Equus caballus TMEM65 Transmembrane protein 65

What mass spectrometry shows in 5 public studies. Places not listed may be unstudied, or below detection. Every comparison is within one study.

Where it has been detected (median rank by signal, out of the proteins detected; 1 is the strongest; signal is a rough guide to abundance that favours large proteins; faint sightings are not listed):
- superficial digital flexor tendon: no. 1700 of 4600 (1 study)
- left atrium: no. 1700 of 2800 (2 studies)
- right atrium: no. 1800 of 3000 (1 study)
- common digital extensor tendon: no. 2000 of 3800 (1 study)
- deep digital flexor tendon: no. 2100 of 3900 (1 study)
- myofibroblasts: no. 1900 of 3200 (1 study)
- left ventricle: no. 2100 of 3600 (2 studies, 1300 to 2900)
- right ventricle: no. 3100 of 4600 (1 study)